## ivd, Isovaleryl-CoA dehydrogenase, Pseudomonas putida

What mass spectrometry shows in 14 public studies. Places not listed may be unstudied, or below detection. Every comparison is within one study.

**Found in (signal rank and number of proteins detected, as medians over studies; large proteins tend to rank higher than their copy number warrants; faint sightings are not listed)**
  cultured cells | #580 of 2000 (13 studies, middle half 480 to 910)

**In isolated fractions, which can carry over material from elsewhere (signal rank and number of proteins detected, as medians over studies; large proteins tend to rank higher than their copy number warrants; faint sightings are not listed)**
  cultured cells, membranes | #380 of 2400 (1 study)

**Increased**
  acetate vs glucose as carbon source [Pseudomonas putida KT2440 wild-type strain cultures]: 4.5x (n=3)
  0.5 g/L isoprenol vs glucose [Pseudomonas putida KT2440 wild-type cells carrying plasmid pTE518]: 4.2x (n=2)
  1 g/L isoprenol vs glucose [Pseudomonas putida KT2440 wild-type cells carrying plasmid pTE518]: 8.6x (n=2)
  2 g/L isoprenol vs glucose [Pseudomonas putida KT2440 wild-type cells carrying plasmid pTE518]: 8.7x (n=2)
  1 g/L isoprenol vs no isoprenol [Pseudomonas putida KT2440 carrying an empty vector]: 15x (n=4); this study has 4 more such comparisons
  acetate vs glucose as sole carbon source [rhamnolipid-producing Pseudomonas putida JAG1 (KT2440 derivative) cells grown in M9 mineral medium]: 1.5x (n=5)

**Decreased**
  isoprenol vs no isoprenol [Pseudomonas putida KT2440 strain HGL0638 cultured in M9 glucose medium]: quantified only in 0638 no isoprenol (n=3)
  0.5 uM PQQ vs DMSO, start-phase culture [Pseudomonas putida KT2440 cells]: 2.6x (n=4)
  50 uM PQQ vs DMSO, start-phase culture [Pseudomonas putida KT2440 cells]: 2.4x (n=4)
  acetate-evolved clone vs parental strain, both grown in 100 mM acetate [genome-reduced Pseudomonas putida KT2440 SEM1.4 cells grown on acetate minimal medium]: 2.1x (n=4)